**Probable UTP--glucose-1-phosphate uridylyltransferase (fyu1) in Schizosaccharomyces pombe**

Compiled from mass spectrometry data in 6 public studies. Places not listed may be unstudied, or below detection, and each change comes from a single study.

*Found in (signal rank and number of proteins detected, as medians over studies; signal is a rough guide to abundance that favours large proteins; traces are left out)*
cultured cells; #150 of 1800 (4 studies, 44 to 230)

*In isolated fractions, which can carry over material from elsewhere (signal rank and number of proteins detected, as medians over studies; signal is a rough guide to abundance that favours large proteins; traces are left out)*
cultured cells, culture medium; #120 of 2800 (1 study)

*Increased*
thiamine (3 h, slp1 repression) vs no thiamine (3 h), in fission yeast p41-nmt1:slp1 cells grown in EMM: 2.2-fold (n=4)
thiamine (4 h, slp1 repression) vs 0 h, in fission yeast p41-nmt1:slp1 cells grown in EMM: 2.9-fold (n=4)
thiamine (5 h, slp1 repression) vs 0 h, in fission yeast p41-nmt1:slp1 cells grown in EMM: 3.3-fold (n=4)
thiamine (6 h, slp1 repression) vs 0 h, in fission yeast p41-nmt1:slp1 cells grown in EMM: 3.5-fold (n=4)
phosphate-free medium for 4 h vs before starvation, in Schizosaccharomyces pombe whole-cell lysates: 1.6-fold
phosphate-free medium for 8 h vs before starvation, in Schizosaccharomyces pombe whole-cell lysates: 2.1-fold
phosphate-free medium for 12 h vs before starvation, in Schizosaccharomyces pombe whole-cell lysates: 2-fold
phosphate-free medium for 24 h vs before starvation, in Schizosaccharomyces pombe whole-cell lysates: 1.8-fold
phosphate starvation for 12 h vs phosphate-replete medium, in culture medium of Schizosaccharomyces pombe cells grown in defined synthetic medium for 12 h: 1.5-fold (n=3)